Title: Tetraspanin (CD82) in Bos taurus

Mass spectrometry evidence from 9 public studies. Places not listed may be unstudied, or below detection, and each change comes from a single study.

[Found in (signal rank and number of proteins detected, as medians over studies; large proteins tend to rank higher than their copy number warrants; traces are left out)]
milk (Bos mutus with Bos taurus) | rank 170 of 410 (1 study)
milk | rank 210 of 410 (1 study)
myoblasts | rank 950 of 4800 (1 study)
testis | rank 2500 of 4400 (1 study)
arcuate nucleus | rank 2500 of 4300 (1 study)
kidney | rank 3600 of 5200 (1 study)

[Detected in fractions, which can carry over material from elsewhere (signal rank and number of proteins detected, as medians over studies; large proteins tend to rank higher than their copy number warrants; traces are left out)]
milk, extracellular vesicles | rank 32 of 500 (1 study)
seminal plasma, extracellular vesicles | rank 170 of 1800 (1 study)
blood serum, filter-retained particles | rank 170 of 1100 (1 study)
infant formula, extracellular vesicles | rank 120 of 480 (1 study)
rod outer segments, membranes | rank 870 of 2900 (1 study)

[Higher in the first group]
conventional differentiation medium vs undifferentiated myoblasts in myoblast medium — primary bovine myoblast lines derived from skeletal muscle and expanded in culture — 8x (n=2)